DUF6985 domain-containing protein (PA14_07380), Pseudomonas aeruginosa

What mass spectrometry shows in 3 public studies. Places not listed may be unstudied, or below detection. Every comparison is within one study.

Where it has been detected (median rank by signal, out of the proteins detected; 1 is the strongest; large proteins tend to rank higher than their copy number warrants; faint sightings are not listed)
* cultured cells | rank 1500 of 2400 (2 studies, 1400 to 1700)

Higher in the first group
* Pseudomonas aeruginosa UCBPP-PA14 cells in MOPS minimal medium | nutrient-replete growth vs 48 h nitrogen starvation | 1.6x (n=4)

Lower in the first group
* Pseudomonas aeruginosa UCBPP-PA14 cells in MOPS minimal medium | 24 h carbon starvation (after nitrogen starvation) vs 48 h nitrogen starvation | 1.7x (n=4)